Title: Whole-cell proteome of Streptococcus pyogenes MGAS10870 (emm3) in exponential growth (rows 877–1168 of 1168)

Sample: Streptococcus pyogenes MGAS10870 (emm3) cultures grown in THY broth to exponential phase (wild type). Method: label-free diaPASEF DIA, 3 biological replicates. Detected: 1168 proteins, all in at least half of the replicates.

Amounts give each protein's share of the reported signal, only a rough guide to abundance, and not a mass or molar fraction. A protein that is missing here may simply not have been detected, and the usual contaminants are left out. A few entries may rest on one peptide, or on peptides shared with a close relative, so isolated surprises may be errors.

fhuD.1 (Putative ferrichrome ABC transporter (Ferrichrome-binding protein)): 13 ppm; SpyM3_1249 (Single-stranded DNA-binding protein): 13 ppm; mrnC (Mini-ribonuclease 3): 13 ppm; nupC (Putative nucleoside transporter): 13 ppm; mutY (Adenine DNA glycosylase): 12 ppm; SpyM3_1208 (N-acetylmuramoyl-L-alanine amidase): 12 ppm; SpyM3_1859 (DUF2179 domain-containing protein): 12 ppm; SpyM3_1107 (Putative structural protein-phage-associated): 12 ppm; deaD.2 (Putative RNA helicase): 12 ppm; SpyM3_1113 (Putative structural protein-phage-associated): 12 ppm; SpyM3_0085 (DNA methylase adenine-specific domain-containing protein): 12 ppm; lacR.1 (Lactose phosphotransferase system repressor): 12 ppm; SpyM3_0033 (protein-tyrosine-phosphatase): 12 ppm; SpyM3_0193 (Thiamine diphosphokinase): 12 ppm; aroE (Shikimate dehydrogenase (NADP(+))): 12 ppm; recU (Holliday junction resolvase RecU): 11 ppm; SpyM3_1457 (Phage protein): 11 ppm.
pth (Peptidyl-tRNA hydrolase): 11 ppm; SpyM3_0266 (Tyrosine recombinase XerD-like): 11 ppm; SpyM3_0588 (Putative ABC transporter (ATP-binding protein)): 11 ppm; hsdS (Putative type I site-specific deoxyribonuclease hsdS subunit): 11 ppm; trmR (tRNA 5-hydroxyuridine methyltransferase): 11 ppm; trcF (Transcription-repair-coupling factor): 11 ppm; SpyM3_0124 (Membrane associated protein): 11 ppm; SpyM3_0847 (Putative ABC transporter (ATP-binding protein)): 11 ppm; pflD (Putative pyruvate formate-lyase): 11 ppm; ruvB (Holliday junction branch migration complex subunit RuvB): 11 ppm; xseB (Exodeoxyribonuclease 7 small subunit): 11 ppm; regR (Putative transcriptional regulator (LacI family)): 11 ppm; SpyM3_0615 (Uncharacterized protein): 11 ppm; SpyM3_0210 (Cysteine desulfurase): 11 ppm; dppB (Putative dipeptide ABC transporter, permease protein): 11 ppm; recJ (Single-stranded-DNA-specific exonuclease RecJ): 11 ppm; SpyM3_0508 (Salt-stress induced protein): 10 ppm.
SpyM3_0755 (serine-type D-Ala-D-Ala carboxypeptidase): 10 ppm; mnmE (tRNA modification GTPase MnmE): 10 ppm; SpyM3_0816 (DUF1836 domain-containing protein): 10 ppm; fni (Isopentenyl-diphosphate delta-isomerase): 10 ppm; SpyM3_1092 (Uncharacterized protein): 10 ppm; SpyM3_0882 (Putative nucleolar protein): 10 ppm; SpyM3_1333 (Phage protein): 10 ppm; vicK (histidine kinase): 10 ppm; SpyM3_1662 (Uncharacterized protein): 10 ppm; citD (Citrate lyase acyl carrier protein): 10 ppm; SpyM3_0858 (Luciferase-like domain-containing protein): 10 ppm; SpyM3_0908 (Putative amino acid ABC transporter (Permease protein)): 10 ppm, found in 2 of 3; SpyM3_0421 (Hydrolase): 10 ppm; coaE (Dephospho-CoA kinase): 10 ppm; SpyM3_1473 (Isoprenylcysteine carboxyl methyltransferase (ICMT) family protein): 9.9 ppm; pyrP (Putative uracil permease): 9.9 ppm; SpyM3_1262 (Uncharacterized protein): 9.9 ppm.
pyrB (Aspartate carbamoyltransferase catalytic subunit): 9.8 ppm; thiD (pyridoxal kinase): 9.8 ppm; SpyM3_0393 (Plasmid stabilization system antitoxin protein): 9.7 ppm; SpyM3_1850 (Peptidase M16 C-terminal domain-containing protein): 9.7 ppm; SpyM3_0113 (Putative regulatory protein): 9.7 ppm; hutG (Formimidoylglutamase): 9.7 ppm; spf (Putative ferric uptake regulator): 9.7 ppm; SpyM3_0747 (Putative periplasmic-iron-binding protein): 9.6 ppm; SpyM3_0425 (Putative endolysin, phage-associated): 9.6 ppm; folC.1 (tetrahydrofolate synthase): 9.6 ppm; mutL (DNA mismatch repair protein MutL): 9.3 ppm; SpyM3_1037 (DUF3272 family protein): 9.2 ppm; recN (DNA repair protein RecN): 9.2 ppm; SpyM3_0458 (Putative acetoin reductase): 9.1 ppm; cadA (Putative heavy metal/cadmium-transporting ATPase): 9.1 ppm; SpyM3_1297 (Putative sugar hydrolase): 9.1 ppm; SpyM3_1299 (Uncharacterized RNA methyltransferase SpyM3_1299): 9.1 ppm.
SpyM3_1030 (CBS domain-containing protein): 9 ppm; hylP.1 (Hyaluronidase-phage-associated): 9 ppm; ctsR (Transcriptional regulator CtsR): 8.9 ppm; SpyM3_0422 (Phosphoglycerate mutase): 8.9 ppm; SpyM3_1057 (Putative transcriptional regulator protein): 8.9 ppm; SpyM3_1849 (Zinc protease): 8.9 ppm; SpyM3_0510 (Putative hemin transport system permease protein HrtB): 8.8 ppm; atpB (ATP synthase subunit a): 8.7 ppm; SpyM3_0364 (Putative sugar transferase): 8.6 ppm; prmA (Ribosomal protein L11 methyltransferase): 8.5 ppm; SpyM3_1734 (Putative ABC transporter (ATP-binding protein)): 8.5 ppm; SpyM3_0351 (Protein-export membrane protein SecG): 8.3 ppm; yesM (Putative two-component sensor histidine kinase): 8.2 ppm; SpyM3_0660 (Putative ABC transporter (ATP-binding protein)): 8.2 ppm; SpyM3_1799 (Putative arsenate reductase): 8.2 ppm; ppc (Phosphoenolpyruvate carboxylase): 8.1 ppm; SpyM3_1832 (Putative transcriptional regulator (TetR/AcrR family)): 8 ppm.
SpyM3_1186 (Putative ribose transport operon repressor): 8 ppm; purF (Amidophosphoribosyltransferase): 8 ppm; SpyM3_1476 (Putative Na/Pi cotransporter II-related protein): 7.9 ppm; nrdG (Anaerobic ribonucleoside-triphosphate reductase-activating protein): 7.9 ppm; fms (Putative polypeptide deformylase): 7.9 ppm; SpyM3_1356 (Nucleoside triphosphate/diphosphate phosphatase): 7.8 ppm; mvaK1 (Mevalonate kinase): 7.8 ppm; SpyM3_0316 (Uncharacterized protein): 7.8 ppm; isp.1 (Immunogenic secreted protein): 7.8 ppm; rsmI (Ribosomal RNA small subunit methyltransferase I): 7.8 ppm; sla (Streptococcal phospholipase A2-phage-associated): 7.8 ppm; SpyM3_0439 (DUF1934 domain-containing protein): 7.7 ppm; dnaI (Putative primosome component): 7.6 ppm; pstC2 (Phosphate transport system permease protein): 7.6 ppm; SpyM3_0486 (Putative ABC transporter (ATP-binding protein)): 7.6 ppm; SpyM3_0606 (Virulence factor relevant regulator): 7.5 ppm; glpO (Alpha-glycerophosphate oxidase): 7.5 ppm.
SpyM3_0094 (Putative deoxyguanosine kinase/deoxyadenosine kinase(I)subunit): 7.5 ppm; SpyM3_1028 (Uncharacterized protein): 7.5 ppm; SpyM3_0275 (SAM-dependent methyltransferase): 7.4 ppm; SpyM3_1144 (HIRAN domain-containing protein): 7.4 ppm; miaA (tRNA dimethylallyltransferase): 7.3 ppm; pflC (Pyruvate formate-lyase-activating enzyme): 7.3 ppm; SpyM3_0941 (Phage capsid-like C-terminal domain-containing protein): 7.3 ppm; SpyM3_1679 (Putative PTS system IIB component): 7.3 ppm; SpyM3_0163 (Putative ABC transporter, ATP-binding/permease protein): 7.2 ppm; SpyM3_1251 (Phage protein): 7.2 ppm; lacB1 (Galactose-6-phosphate isomerase subunit LacB 1): 7.2 ppm; SpyM3_0774 (RCK C-terminal domain-containing protein): 7.1 ppm; snf (Putative SNF helicase): 7.1 ppm; SpyM3_1610 (BaiN-like insert domain-containing protein): 7 ppm; SpyM3_0330 (UPF0346 protein SpyM3_0330): 7 ppm; SpyM3_1635 (Mechanosensitive ion channel): 7 ppm; pyrE (Orotate phosphoribosyltransferase): 6.9 ppm.
tmcAL (tRNA(Met) cytidine acetate ligase): 6.8 ppm; aroC (Chorismate synthase): 6.8 ppm; SpyM3_1792 (N-acetyltransferase domain-containing protein): 6.8 ppm; SpyM3_0204 (DUF2207 domain-containing protein): 6.8 ppm; SpyM3_1168 (RNA-binding S4 domain-containing protein): 6.8 ppm; mutS (DNA mismatch repair protein MutS): 6.7 ppm; cadX (Putative cadmium efflux system accessory protein): 6.7 ppm; SpyM3_0594 (histidine kinase): 6.6 ppm, found in 2 of 3; glpF.2 (Putative glycerol uptake facilitator protein): 6.6 ppm; SpyM3_0776 (Permease): 6.6 ppm; SpyM3_0827 (Putative transcriptional regulator (GntR family)): 6.6 ppm; recR (Recombination protein RecR): 6.5 ppm, found in 2 of 3; tal (Probable transaldolase): 6.4 ppm; dppC (Putative dipeptide ABC transporter, permease protein): 6.4 ppm; scpB (Segregation and condensation protein B): 6.4 ppm; SpyM3_1200 (Cytoplasmic protein): 6.4 ppm; dnaB (Putative chromosome replication initiation protein/membrane attachment protein): 6.4 ppm.
purD (Phosphoribosylamine--glycine ligase): 6.3 ppm; SpyM3_1420 (Siphovirus-type tail component RIFT-related domain-containing protein): 6.3 ppm; SpyM3_1388 (UPF0398 protein SpyM3_1388): 6.3 ppm, found in 2 of 3; SpyM3_1454 (Putative transcriptional repressor-phage-associated): 6.3 ppm; SpyM3_0843 (Putative transcription regulator (GntR family)): 6.2 ppm; SpyM3_1812 (DUF2179 domain-containing protein): 6.2 ppm; SpyM3_1861 (Putative ABC transporter, permease protein): 6.1 ppm; tadA (tRNA-specific adenosine deaminase): 6.1 ppm; nagB (Glucosamine-6-phosphate deaminase): 6.1 ppm; SpyM3_0304 (ADP ribosyltransferase domain-containing protein): 6.1 ppm; radA (DNA repair protein RadA): 6 ppm; SpyM3_1243 (YopX protein domain-containing protein): 5.9 ppm; SpyM3_1828 (Transcription regulator PadR N-terminal domain-containing protein): 5.9 ppm; SpyM3_0452 (Beta-phosphoglucomutase): 5.8 ppm; recD (ATP-dependent RecD2 DNA helicase): 5.8 ppm; purE (N5-carboxyaminoimidazole ribonucleotide mutase): 5.8 ppm; SpyM3_0582 (Putative peptidoglycan hydrolase): 5.8 ppm.
proC (Pyrroline-5-carboxylate reductase): 5.8 ppm; SpyM3_1829 (DUF1700 domain-containing protein): 5.7 ppm; lgt (Phosphatidylglycerol--prolipoprotein diacylglyceryl transferase): 5.7 ppm; citF (Citrate lyase alpha chain): 5.6 ppm; SpyM3_1067 (DUF3114 domain-containing protein): 5.6 ppm; SpyM3_1415 (Phage protein): 5.6 ppm; SpyM3_0743 (Putative phospotransferase system enzyme II component C): 5.5 ppm; SpyM3_0290 (Putative DNA polymerase III delta prime subunit): 5.4 ppm; SpyM3_0796 (FAD:protein FMN transferase): 5.4 ppm; coaD (Phosphopantetheine adenylyltransferase): 5.4 ppm; SpyM3_0592 (RelA/SpoT domain-containing protein): 5.4 ppm; SpyM3_1230 (Putative minor capsid protein-phage-associated): 5.4 ppm; truA (tRNA pseudouridine synthase A): 5.4 ppm; SpyM3_1421 (Putative tail protein-phage-associated): 5.3 ppm; SpyM3_1367 (Sensor histidine kinase): 5.2 ppm; SpyM3_1439 (Phage protein): 5.2 ppm; citC ([Citrate [pro-3S]-lyase] ligase): 5.1 ppm.
SpyM3_0729 (DUF7365 domain-containing protein): 5.1 ppm, found in 2 of 3; ntpK (V-type Na+-ATPase subunit K): 5 ppm; SpyM3_1754 (Lactose phosphotransferase system repressor): 4.9 ppm; lplA (lipoate--protein ligase): 4.9 ppm; csrS (Signal transduction histidine-protein kinase ArlS): 4.9 ppm; SpyM3_1203 (Paratox): 4.9 ppm; hrcA (Heat-inducible transcription repressor hrcA): 4.9 ppm; SpyM3_1161 (Putative amino acid ABC transporter (Permease protein)): 4.9 ppm; polA.2 (DNA-directed DNA polymerase): 4.9 ppm; SpyM3_0866 (Putative sugar ABC transporter (Permease protein)): 4.8 ppm, found in 2 of 3; SpyM3_1724 (Histidine triad protein): 4.8 ppm; SpyM3_1119 (Phage protein): 4.8 ppm; nth (Endonuclease III): 4.7 ppm; SpyM3_1349 (Putative Cro-like repressor-phage-associated): 4.7 ppm, found in 2 of 3; SpyM3_0211 (NIF system FeS cluster assembly NifU N-terminal domain-containing protein): 4.7 ppm; dnaG (DNA primase): 4.7 ppm; SpyM3_1064 (Pseudouridine synthase): 4.7 ppm.
ciaH (histidine kinase): 4.7 ppm; cysE (Serine acetyltransferase): 4.6 ppm; vicX (VicX protein): 4.5 ppm; lacF (PTS system lactose-specific EIIA component): 4.5 ppm; SpyM3_1510 (Hydrolase): 4.4 ppm; SpyM3_1746 (Putative low temperature requirement C protein): 4.4 ppm; malF (Maltose/maltodextrin transport system permease protein): 4.4 ppm; SpyM3_1419 (Tail spike domain-containing protein): 4.3 ppm; SpyM3_1009 (Extracellular protein): 4.3 ppm; nrdE.2 (Ribonucleoside-diphosphate reductase): 4.3 ppm; SpyM3_1553 (Putative ABC transporter (ATP-binding protein)): 4.2 ppm; hemN (Heme chaperone HemW): 4.2 ppm; SpyM3_1427 (Phage protein): 4.2 ppm, found in 2 of 3; SpyM3_0542 (Methyltransferase): 4.2 ppm; SpyM3_0187 (Putative phosphosugar-binding transcriptional regulator): 4.1 ppm; SpyM3_0371 (DUF3114 domain-containing protein): 4 ppm; SpyM3_1787 (Trehalose operon repressor): 3.9 ppm.
SpyM3_1022 (Thioesterase domain-containing protein): 3.9 ppm, found in 2 of 3; recX (Regulatory protein RecX): 3.9 ppm; SpyM3_1296 (Glycosyl hydrolase): 3.9 ppm; SpyM3_1733 (Transcriptional regulatory protein DltR): 3.8 ppm, found in 2 of 3; SpyM3_0384 (Glucosyl-3-phosphoglycerate synthase): 3.8 ppm; SpyM3_0253 (Putative arylalkylamine n-acetyltransferase): 3.7 ppm; SpyM3_0791 (ABC-type quaternary amine transporter): 3.7 ppm; SpyM3_1215 (Tail spike domain-containing protein): 3.7 ppm; uppP (Undecaprenyl-diphosphatase): 3.7 ppm; SpyM3_1614 (Putative transcriptional regulator (GntR family)): 3.7 ppm; SpyM3_1437 (Putative transcriptional activator-phage-associated): 3.6 ppm, found in 2 of 3; rgpBc (Putative rhamnosyltransferase): 3.6 ppm, found in 2 of 3; SpyM3_0100 (Uncharacterized protein): 3.6 ppm; SpyM3_1088 (Niacin transporter NiaX): 3.6 ppm; scrK (Fructokinase): 3.5 ppm; SpyM3_1145 (Putative integrase-phage-associated): 3.5 ppm; SpyM3_0859 (Putative trimethylamine dehydrogenase): 3.5 ppm, found in 2 of 3.
SpyM3_0229 (Methyltransferase domain-containing protein): 3.5 ppm; SpyM3_1210 (Phage protein): 3.5 ppm; SpyM3_1289 (Putative sugar ABC transporter substrate binding protein): 3.5 ppm; purL (Putative phosphoribosylformylglycinamidine synthase II): 3.4 ppm, found in 2 of 3; SpyM3_0366 (Putative ABC transporter, ATP-binding protein): 3.3 ppm, found in 2 of 3; whiA (Probable cell division protein WhiA): 3.3 ppm, found in 2 of 3; SpyM3_0566 (Putative glycerophosphodiester phosphodiesterase): 3.3 ppm, found in 2 of 3; recG (ATP-dependent DNA helicase RecG): 3.3 ppm; SpyM3_1268 (Thioredoxin domain-containing protein): 3.3 ppm; SpyM3_0385 (UDP-glucose 6-dehydrogenase): 3.2 ppm; SpyM3_0164 (Putative ABC transporter ATP-binding/membrane spanning protein): 3.2 ppm; yesN (Putative two-component response regulator): 3.2 ppm, found in 2 of 3; SpyM3_1831 (ABC-2 type transporter transmembrane domain-containing protein): 3.2 ppm; SpyM3_0358 (Putative sugar transferase): 3.1 ppm, found in 2 of 3; copA (P-type Cu(+) transporter): 3.1 ppm; SpyM3_0354 (Putative glutamine cyclotransferase): 3.1 ppm; ftsW (Probable peptidoglycan glycosyltransferase FtsW): 3 ppm.
SpyM3_0553 (Ribosomal processing cysteine protease Prp): 2.9 ppm; SpyM3_1433 (Phage head morphogenesis domain-containing protein): 2.9 ppm; SpyM3_1488 (Putative PTS system enzyme IIA component): 2.8 ppm, found in 2 of 3; dltB (Teichoic acid D-alanyltransferase): 2.8 ppm, found in 2 of 3; rlmH (Ribosomal RNA large subunit methyltransferase H): 2.8 ppm; SpyM3_0804 (Phosphoenolpyruvate carboxylase): 2.7 ppm; SpyM3_0239 (Putative potassium uptake protein): 2.7 ppm; SpyM3_1197 (Putative CRP/FNR transcriptional regulator): 2.7 ppm, found in 2 of 3; SpyM3_1813 (DUF2179 domain-containing protein): 2.6 ppm, found in 2 of 3; SpyM3_1820 (HTH cro/C1-type domain-containing protein): 2.6 ppm, found in 2 of 3; mraY (Phospho-N-acetylmuramoyl-pentapeptide-transferase): 2.6 ppm; SpyM3_1436 (Putative terminase small subunit-phage-associated): 2.5 ppm; SpyM3_0855 (Deacetylase sirtuin-type domain-containing protein): 2.5 ppm; SpyM3_0892 (Putative ABC transporter (ATP-binding protein)): 2.5 ppm; lacA1 (Galactose-6-phosphate isomerase subunit LacA 1): 2.4 ppm; SpyM3_0844 (Uncharacterized protein): 2.4 ppm, found in 2 of 3; hemK (Release factor glutamine methyltransferase): 2.4 ppm, found in 2 of 3.
guaC (GMP reductase): 2.3 ppm; tilS (tRNA(Ile)-lysidine synthase): 2.3 ppm; purC (Phosphoribosylaminoimidazole-succinocarboxamide synthase): 2.3 ppm, found in 2 of 3; SpyM3_0148 (Integral membrane protein): 2.2 ppm, found in 2 of 3; SpyM3_1428 (Uncharacterized protein): 2.2 ppm, found in 2 of 3; SpyM3_0802 (N-acetyltransferase domain-containing protein): 2.2 ppm, found in 2 of 3; SpyM3_0488 (Putative ABC transporter (ATP-binding protein)): 2.2 ppm, found in 2 of 3; SpyM3_0890 (Type I restriction-modification system specificty subunit): 2.2 ppm; SpyM3_1330 (ArpU family transcriptional regulator): 2.2 ppm, found in 2 of 3; SpyM3_1362 (Xaa-Pro dipeptidase): 2.1 ppm, found in 2 of 3; fps (Farnesyl diphosphate synthase): 2.1 ppm; SpyM3_1031 (Putative acetyl transferase): 2 ppm; aroK (Shikimate kinase): 1.9 ppm, found in 2 of 3; asnA (Aspartate--ammonia ligase): 1.9 ppm; SpyM3_0090 (DUF4651 domain-containing protein): 1.9 ppm, found in 2 of 3; SpyM3_0884 (UPF0223 protein SpyM3_0884): 1.8 ppm; SpyM3_1061 (Putative oxalate:formate antiporter): 1.8 ppm.
SpyM3_1076 (Methyltransferase small domain-containing protein): 1.8 ppm, found in 2 of 3; yabA (Replication initiation control protein YabA): 1.8 ppm; SpyM3_1254 (DnaD domain-containing protein): 1.6 ppm, found in 2 of 3; SpyM3_1826 (Nudix hydrolase domain-containing protein): 1.5 ppm, found in 2 of 3; SpyM3_1417 (Gp58-like domain-containing protein): 1.4 ppm, found in 2 of 3; SpyM3_1336 (DUF3310 domain-containing protein): 1.3 ppm; dinG (3'-5' exonuclease DinG): 1.2 ppm; SpyM3_1617 ([Ribosomal protein bS18]-alanine N-acetyltransferase): 1.1 ppm; purK (N5-carboxyaminoimidazole ribonucleotide synthase): 1.1 ppm, found in 2 of 3; SpyM3_0279 (DUF1803 domain-containing protein): 1.1 ppm, found in 2 of 3; SpyM3_0293 (Uncharacterized protein): 1.1 ppm, found in 2 of 3; SpyM3_1811 (DUF2179 domain-containing protein): 1.1 ppm, found in 2 of 3; SpyM3_1597 (Putative esterase): 1.1 ppm, found in 2 of 3; SpyM3_1298 (Putative two-component response regulator histidine kinase): 1 ppm, found in 2 of 3; SpyM3_1261 (Putative P1-type antirepressor-phage-associated): 0.91 ppm, found in 2 of 3; pvaA (Pneumococcal vaccine antigen A homolog): 0.81 ppm, found in 2 of 3; SpyM3_1011 (Putative transposase associated protein): 0.81 ppm, found in 2 of 3.
queH (Epoxyqueuosine reductase QueH): 0.68 ppm, found in 2 of 3; SpyM3_1711 (DUF3013 family protein): 0.64 ppm, found in 2 of 3; SpyM3_1738 (DUF4298 domain-containing protein): 0.53 ppm, found in 2 of 3.